NAGA Alpha-N-acetylgalactosaminidase, Gallus gallus

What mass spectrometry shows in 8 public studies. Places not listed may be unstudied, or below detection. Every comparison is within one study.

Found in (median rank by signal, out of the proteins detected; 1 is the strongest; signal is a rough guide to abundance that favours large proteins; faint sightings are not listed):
* bursa of Fabricius (Gallus gallus with Reticuloendotheliosis virus) | #1200 of 5600 (1 study)
* midbrain | #1600 of 5800 (1 study)
* liver | #1600 of 5300 (1 study)
* embryonic fibroblasts | #1400 of 2300 (1 study)
* brain | #2500 of 6300 (1 study)
* chondrogenic micromass culture | #2600 of 5900 (1 study)
* DT40 cells | #3000 of 6100 (1 study)

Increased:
* day 15 vs day 1 of chondrogenic culture [chondrogenic micromass cultures from chicken embryonic limb bud chondroprogenitor cells]: 6.4× (n=3)
* day 6 vs day 1 of chondrogenic culture [chondrogenic micromass cultures from chicken embryonic limb bud chondroprogenitor cells]: 4.4× (n=3)

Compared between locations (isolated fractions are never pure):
* migrasomes (collagen) vs cell body [Gallus gallus embryo cells]: 2.3× higher (n=3)
* migrasomes (trypsin) vs cell body [Gallus gallus embryo cells]: 2.6× higher (n=2)